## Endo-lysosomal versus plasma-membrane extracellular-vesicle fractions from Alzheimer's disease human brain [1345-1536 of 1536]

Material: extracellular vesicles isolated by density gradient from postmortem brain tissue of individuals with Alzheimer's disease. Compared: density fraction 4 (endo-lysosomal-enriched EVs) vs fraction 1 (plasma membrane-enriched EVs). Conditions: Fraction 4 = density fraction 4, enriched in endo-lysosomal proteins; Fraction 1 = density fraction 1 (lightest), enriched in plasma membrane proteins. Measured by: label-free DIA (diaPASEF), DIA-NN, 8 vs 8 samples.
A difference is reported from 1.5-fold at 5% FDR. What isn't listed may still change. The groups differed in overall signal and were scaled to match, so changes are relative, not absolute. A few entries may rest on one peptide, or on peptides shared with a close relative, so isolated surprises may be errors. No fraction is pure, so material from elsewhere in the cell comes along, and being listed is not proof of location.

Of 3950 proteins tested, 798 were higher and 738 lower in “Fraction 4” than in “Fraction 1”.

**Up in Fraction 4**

| Gene | Name | Fold | Replicates agreeing |
| --- | --- | --- | --- |
| SCN2A | Sodium channel protein type 2 subunit alpha | 1.8-fold | 8/8 |
| MAOB | Amine oxidase [flavin-containing] B | 1.8-fold | 8/8 |
| ABLIM1 | Actin-binding LIM protein 1 | 1.8-fold | 7/8 |
| DNAJA1 | DnaJ homolog subfamily A member 1 | 1.8-fold | 8/8 |
| YWHAB | 14-3-3 protein beta/alpha | 1.8-fold | 8/8 |
| SELENOF | Selenoprotein F | 1.8-fold | 7/8 |
| TUBA1A | Tubulin alpha-1A chain | 1.8-fold | 7/8 |
| SLC6A8/SLC6A12/SLC6A11/… | Sodium- and chloride-dependent creatine transporter 1 | 1.8-fold | 7/8 |
| NPTX2 | Neuronal pentraxin-2 | 1.8-fold | 5/5 |
| NUMB | Protein numb homolog | 1.8-fold | 8/8 |
| GDPD1 | Lysophospholipase D GDPD1 | 1.8-fold | 6/6 |
| EEF1A1/EEF1A1P5 | Elongation factor 1-alpha 1 | 1.8-fold | 8/8 |
| TTYH3 | Protein tweety homolog 3 | 1.8-fold | 6/8 |
| SLC4A4 | Electrogenic sodium bicarbonate cotransporter 1 | 1.8-fold | 8/8 |
| SAR1A | Small COPII coat GTPase SAR1A | 1.8-fold | 8/8 |
| SLC25A6 | ADP/ATP translocase 3 | 1.8-fold | 6/7 |
| SLC25A25 | Mitochondrial adenyl nucleotide antiporter SLC25A25 | 1.8-fold | 8/8 |
| EPB41L2 | Band 4.1-like protein 2 | 1.8-fold | 7/8 |
| GDAP1 | Ganglioside-induced differentiation-associated protein 1 | 1.7-fold | 8/8 |
| LMBRD2 | G-protein coupled receptor-associated protein LMBRD2 | 1.7-fold | 8/8 |
| RPL10 | Large ribosomal subunit protein uL16 | 1.7-fold | 6/7 |
| ARVCF | Splicing regulator ARVCF | 1.7-fold | 6/6 |
| MPC1 | Mitochondrial pyruvate carrier 1 | 1.7-fold | 5/6 |
| TOM1L2 | TOM1-like protein 2 | 1.7-fold | 7/8 |
| HCN1/HCN2/HCN4 | Potassium/sodium hyperpolarization-activated cyclic nucleotide-gated channel 1 | 1.7-fold | 6/8 |
| TTYH1 | Protein tweety homolog 1 | 1.7-fold | 7/8 |
| TSPAN14 | Tetraspanin-14 | 1.7-fold | 6/7 |
| ATP1A2 | Sodium/potassium-transporting ATPase subunit alpha-2 | 1.7-fold | 8/8 |
| SLC4A8/SLC4A10 | Electroneutral sodium bicarbonate exchanger 1 | 1.7-fold | 8/8 |
| TMEM47 | Transmembrane protein 47 | 1.7-fold | 6/7 |
| DCTN1 | Dynactin subunit 1 | 1.7-fold | 8/8 |
| ROCK2 | Rho-associated protein kinase 2 | 1.7-fold | 8/8 |
| PSMD11 | 26S proteasome non-ATPase regulatory subunit 11 | 1.7-fold | 8/8 |
| TOM1 | Target of Myb1 membrane trafficking protein | 1.7-fold | 7/8 |
| MAOA/MAOB | Amine oxidase [flavin-containing] A | 1.7-fold | 8/8 |
| REEP5 | Receptor expression-enhancing protein 5 | 1.7-fold | 8/8 |
| UBA6 | Ubiquitin-like modifier-activating enzyme 6 | 1.7-fold | 5/6 |
| MYOF | Myoferlin | 1.7-fold | 7/8 |
| MTHFD1 | C-1-tetrahydrofolate synthase, cytoplasmic | 1.7-fold | 7/7 |
| SV2C/SV2B | Synaptic vesicle glycoprotein 2C | 1.7-fold | 7/8 |
| KCNQ2 | Potassium voltage-gated channel subfamily KQT member 2 | 1.7-fold | 6/7 |
| SLC32A1 | Vesicular inhibitory amino acid transporter | 1.7-fold | 7/8 |
| SPTBN1 | Spectrin beta chain, non-erythrocytic 1 | 1.7-fold | 8/8 |
| OPA1 | Dynamin-like GTPase OPA1, mitochondrial | 1.7-fold | 8/8 |
| STX4 | Syntaxin-4 | 1.7-fold | 8/8 |
| PDIA4 | Protein disulfide-isomerase A4 | 1.7-fold | 8/8 |
| CASK | Peripheral plasma membrane protein CASK | 1.7-fold | 8/8 |
| LRRC8A | Volume-regulated anion channel subunit LRRC8A | 1.7-fold | 8/8 |
| ERMP1 | Endoplasmic reticulum metallopeptidase 1 | 1.7-fold | 7/8 |
| PPP2R5E | Serine/threonine-protein phosphatase 2A 56 kDa regulatory subunit epsilon isoform | 1.7-fold | 8/8 |
| HTT | Huntingtin | 1.7-fold | 6/6 |
| TMEM38A | Trimeric intracellular cation channel type A | 1.7-fold | 6/7 |
| GBA2 | Non-lysosomal glucosylceramidase | 1.7-fold | 7/8 |
| S1PR3 | Sphingosine 1-phosphate receptor 3 | 1.7-fold | 6/6 |
| STXBP5 | Syntaxin-binding protein 5 | 1.7-fold | 8/8 |
| CCT4 | T-complex protein 1 subunit delta | 1.7-fold | 8/8 |
| PRXL2A | Peroxiredoxin-like 2A | 1.7-fold | 8/8 |
| DUSP3 | Dual specificity protein phosphatase 3 | 1.7-fold | 6/7 |
| BDH1 | D-beta-hydroxybutyrate dehydrogenase, mitochondrial | 1.7-fold | 7/8 |
| STUB1 | E3 ubiquitin-protein ligase CHIP | 1.7-fold | 7/8 |
| ADD3 | Gamma-adducin | 1.7-fold | 8/8 |
| ADD1 | Alpha-adducin | 1.7-fold | 8/8 |
| NDUFS1 | NADH-ubiquinone oxidoreductase 75 kDa subunit, mitochondrial | 1.7-fold | 8/8 |
| LETM1 | Mitochondrial proton/calcium exchanger protein | 1.7-fold | 7/7 |
| PURA | Transcriptional activator protein Pur-alpha | 1.7-fold | 8/8 |
| NHERF1 | Na(+)/H(+) exchange regulatory cofactor NHE-RF1 | 1.7-fold | 7/8 |
| ATP1B2 | Sodium/potassium-transporting ATPase subunit beta-2 | 1.7-fold | 8/8 |
| TCP1 | T-complex protein 1 subunit alpha | 1.7-fold | 8/8 |
| PDCD6IP | Programmed cell death 6-interacting protein | 1.7-fold | 8/8 |
| MARS1 | Methionine--tRNA ligase, cytoplasmic | 1.7-fold | 5/5 |
| CD82 | CD82 antigen | 1.7-fold | 7/8 |
| SLC11A2 | Natural resistance-associated macrophage protein 2 | 1.7-fold | 7/8 |
| RTN3 | Reticulon-3 | 1.7-fold | 8/8 |
| STXBP5L | Syntaxin-binding protein 5-like | 1.7-fold | 8/8 |
| FXYD1 | Phospholemman | 1.7-fold | 6/8 |
| CSNK2B | Casein kinase II subunit beta | 1.6-fold | 7/8 |
| NDUFA7 | NADH dehydrogenase [ubiquinone] 1 alpha subcomplex subunit 7 | 1.6-fold | 7/8 |
| SGTA | Small glutamine-rich tetratricopeptide repeat-containing protein alpha | 1.6-fold | 7/8 |
| GPR37L1 | G-protein coupled receptor 37-like 1 | 1.6-fold | 8/8 |
| TMEM30A | Cell cycle control protein 50A | 1.6-fold | 8/8 |
| ATP8A1 | Phospholipid-transporting ATPase IA | 1.6-fold | 8/8 |
| TUBA3C/TUBA3D/TUBA3E/… | Tubulin alpha-3C chain | 1.6-fold | 6/8 |
| DBNL | Drebrin-like protein | 1.6-fold | 7/8 |
| NDUFA1 | NADH dehydrogenase [ubiquinone] 1 alpha subcomplex subunit 1 | 1.6-fold | 5/5 |
| TMT1A | Thiol S-methyltransferase TMT1A | 1.6-fold | 7/8 |
| COX5B | Cytochrome c oxidase subunit 5B, mitochondrial | 1.6-fold | 6/8 |
| NECAP1 | Adaptin ear-binding coat-associated protein 1 | 1.6-fold | 7/8 |
| RARS1 | Arginine--tRNA ligase, cytoplasmic | 1.6-fold | 7/7 |
| SLC6A7 | Sodium-dependent proline transporter | 1.6-fold | 7/8 |
| SDHA | Succinate dehydrogenase [ubiquinone] flavoprotein subunit, mitochondrial | 1.6-fold | 8/8 |
| TUBA4A/TUBA8 | Tubulin alpha-4A chain | 1.6-fold | 8/8 |
| PSMD1 | 26S proteasome non-ATPase regulatory subunit 1 | 1.6-fold | 6/8 |
| EIF5 | Eukaryotic translation initiation factor 5 | 1.6-fold | 8/8 |
| CETN2 | Centrin-2 | 1.6-fold | 8/8 |
| P4HB | Protein disulfide-isomerase | 1.6-fold | 8/8 |
| PCSK2 | Neuroendocrine convertase 2 | 1.6-fold | 7/8 |
| PLXDC2 | Plexin domain-containing protein 2 | 1.6-fold | 7/7 |
| PKP4/CTNND2 | Plakophilin-4 | 1.6-fold | 6/7 |
| ANK3 | Ankyrin-3 | 1.6-fold | 8/8 |
| NIPSNAP1 | Protein NipSnap homolog 1 | 1.6-fold | 8/8 |
| CCT7 | T-complex protein 1 subunit eta | 1.6-fold | 8/8 |
| YWHAQ/YWHAB/YWHAZ | 14-3-3 protein theta | 1.6-fold | 6/8 |
| SEC14L2 | SEC14-like protein 2 | 1.6-fold | 6/6 |
| CAMK2A | Calcium/calmodulin-dependent protein kinase type II subunit alpha | 1.6-fold | 8/8 |
| PRKCSH | Glucosidase 2 subunit beta | 1.6-fold | 8/8 |
| AQP1 | Aquaporin-1 | 1.6-fold | 8/8 |
| CORO1A | Coronin-1A | 1.6-fold | 6/8 |
| AP1M1 | AP-1 complex subunit mu-1 | 1.5-fold | 6/8 |
| GSTM3 | Glutathione S-transferase Mu 3 | 1.5-fold | 7/8 |
| SYN3 | Synapsin-3 | 1.5-fold | 8/8 |
| ITFG1 | T-cell immunomodulatory protein | 1.5-fold | 7/8 |
| VPS26B | Vacuolar protein sorting-associated protein 26B | 1.5-fold | 8/8 |
| SORCS2 | VPS10 domain-containing receptor SorCS2 | 1.5-fold | 6/6 |
| PSMC6 | 26S proteasome regulatory subunit 10B | 1.5-fold | 7/8 |
| ACTA1 | Actin, alpha skeletal muscle | 1.5-fold | 6/7 |
| HADHA | Trifunctional enzyme subunit alpha, mitochondrial | 1.5-fold | 8/8 |
| SEC24C | Protein transport protein Sec24C | 1.5-fold | 7/8 |
| CYB5B | Cytochrome b5 type B | 1.5-fold | 7/8 |
| SLC44A2 | Choline transporter-like protein 2 | 1.5-fold | 8/8 |
| PSMD3 | 26S proteasome non-ATPase regulatory subunit 3 | 1.5-fold | 8/8 |
| CCT3 | T-complex protein 1 subunit gamma | 1.5-fold | 7/8 |
| MYO6 | Unconventional myosin-VI | 1.5-fold | 7/7 |
| HSD17B12 | Very-long-chain 3-oxoacyl-CoA reductase | 1.5-fold | 7/8 |
| COX6A1 | Cytochrome c oxidase subunit 6A1, mitochondrial | 1.5-fold | 7/7 |
| UGGT1 | UDP-glucose:glycoprotein glucosyltransferase 1 | 1.5-fold | 7/8 |
| NDUFS3 | NADH dehydrogenase [ubiquinone] iron-sulfur protein 3, mitochondrial | 1.5-fold | 6/8 |

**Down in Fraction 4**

| Gene | Description | Fold | Replicates agreeing |
| --- | --- | --- | --- |
| UBE2V1/UBE2V2 | Ubiquitin-conjugating enzyme E2 variant 1 | 1.6-fold | 7/8 |
| HSPA2 | Heat shock-related 70 kDa protein 2 | 1.6-fold | 8/8 |
| GABBR1 | Gamma-aminobutyric acid type B receptor subunit 1 | 1.6-fold | 8/8 |
| MAN2C1 | Alpha-mannosidase 2C1 | 1.6-fold | 7/8 |
| CS | Citrate synthase, mitochondrial | 1.6-fold | 7/8 |
| TSN | Translin | 1.6-fold | 7/8 |
| CACYBP | Calcyclin-binding protein | 1.6-fold | 8/8 |
| ACADVL | Very long-chain specific acyl-CoA dehydrogenase, mitochondrial | 1.6-fold | 8/8 |
| IGHM | Immunoglobulin heavy constant mu | 1.6-fold | 6/6 |
| MAPT | Microtubule-associated protein tau | 1.6-fold | 8/8 |
| NIT2 | Omega-amidase NIT2 | 1.6-fold | 6/8 |
| CADM4 | Cell adhesion molecule 4 | 1.6-fold | 8/8 |
| GNAL/GNAS | Guanine nucleotide-binding protein G(olf) subunit alpha | 1.6-fold | 7/8 |
| TARS1 | Threonine--tRNA ligase 1, cytoplasmic | 1.6-fold | 7/8 |
| RRAS | Ras-related protein R-Ras | 1.6-fold | 7/8 |
| GPX1 | Glutathione peroxidase 1 | 1.6-fold | 7/8 |
| AK2 | Adenylate kinase 2, mitochondrial | 1.6-fold | 6/7 |
| ATP2B2 | Plasma membrane calcium-transporting ATPase 2 | 1.6-fold | 8/8 |
| TPT1 | Translationally-controlled tumor protein | 1.6-fold | 7/8 |
| ECH1 | Delta(3,5)-Delta(2,4)-dienoyl-CoA isomerase, mitochondrial | 1.6-fold | 7/7 |
| ITSN1 | Intersectin-1 | 1.6-fold | 7/8 |
| RAB18 | Ras-related protein Rab-18 | 1.6-fold | 8/8 |
| GAMT | Guanidinoacetate N-methyltransferase | 1.6-fold | 7/8 |
| MAP1B | Microtubule-associated protein 1B | 1.6-fold | 8/8 |
| EIF6 | Eukaryotic translation initiation factor 6 | 1.6-fold | 7/8 |
| LGALS1 | Galectin-1 | 1.6-fold | 6/8 |
| RAB3A | Ras-related protein Rab-3A | 1.6-fold | 7/8 |
| RAB11A/RAB11B | Ras-related protein Rab-11A | 1.6-fold | 8/8 |
| OAT | Ornithine aminotransferase, mitochondrial | 1.6-fold | 8/8 |
| CMBL | Carboxymethylenebutenolidase homolog | 1.6-fold | 8/8 |
| RAB7A | Ras-related protein Rab-7a | 1.6-fold | 8/8 |
| RAB21 | Ras-related protein Rab-21 | 1.6-fold | 8/8 |
| NAE1 | NEDD8-activating enzyme E1 regulatory subunit | 1.5-fold | 7/8 |
| CNDP2 | Cytosolic non-specific dipeptidase | 1.5-fold | 8/8 |
| CTSH | Pro-cathepsin H | 1.5-fold | 7/7 |
| CPNE3 | Copine-3 | 1.5-fold | 8/8 |
| PSMA6 | Proteasome subunit alpha type-6 | 1.5-fold | 7/8 |
| MCTS1 | Malignant T-cell-amplified sequence 1 | 1.5-fold | 8/8 |
| PDE6D | Retinal rod rhodopsin-sensitive cGMP 3',5'-cyclic phosphodiesterase subunit delta | 1.5-fold | 7/7 |
| PACSIN1 | Protein kinase C and casein kinase substrate in neurons protein 1 | 1.5-fold | 7/8 |
| VAT1 | Synaptic vesicle membrane protein VAT-1 homolog | 1.5-fold | 8/8 |
| RAB14 | Ras-related protein Rab-14 | 1.5-fold | 8/8 |
| NECAB2 | N-terminal EF-hand calcium-binding protein 2 | 1.5-fold | 8/8 |
| CARS1 | Cysteine--tRNA ligase, cytoplasmic | 1.5-fold | 8/8 |
| CUL1 | Cullin-1 | 1.5-fold | 7/8 |
| SNAP91/PICALM | Clathrin coat assembly protein AP180 | 1.5-fold | 7/8 |
| SRP9 | Signal recognition particle 9 kDa protein | 1.5-fold | 7/8 |
| NT5C2 | Cytosolic purine 5'-nucleotidase | 1.5-fold | 7/8 |
| GABBR2 | Gamma-aminobutyric acid type B receptor subunit 2 | 1.5-fold | 8/8 |
| AKR7A2 | Aflatoxin B1 aldehyde reductase member 2 | 1.5-fold | 8/8 |
| ITIH4 | Inter-alpha-trypsin inhibitor heavy chain H4 | 1.5-fold | 7/7 |
| OGDH | 2-oxoglutarate dehydrogenase complex component E1 | 1.5-fold | 8/8 |
| CAPN1 | Calpain-1 catalytic subunit | 1.5-fold | 8/8 |
| CAMSAP2 | Calmodulin-regulated spectrin-associated protein 2 | 1.5-fold | 8/8 |
| CSTB | Cystatin-B | 1.5-fold | 7/8 |
| RAB8B | Ras-related protein Rab-8B | 1.5-fold | 8/8 |
| NFASC | Neurofascin | 1.5-fold | 8/8 |
| RAB4B | Ras-related protein Rab-4B | 1.5-fold | 8/8 |
| PAIP1 | Polyadenylate-binding protein-interacting protein 1 | 1.5-fold | 8/8 |
| PRNP | Major prion protein | 1.5-fold | 7/8 |
| HPCA | Neuron-specific calcium-binding protein hippocalcin | 1.5-fold | 7/8 |
| DPP6 | A-type potassium channel modulatory protein DPP6 | 1.5-fold | 8/8 |
| MVP | Major vault protein | 1.5-fold | 7/8 |
| RABL6 | Rab-like protein 6 | 1.5-fold | 7/8 |
| ME3 | NADP-dependent malic enzyme, mitochondrial | 1.5-fold | 7/8 |
| PLCB1 | 1-phosphatidylinositol 4,5-bisphosphate phosphodiesterase beta-1 | 1.5-fold | 8/8 |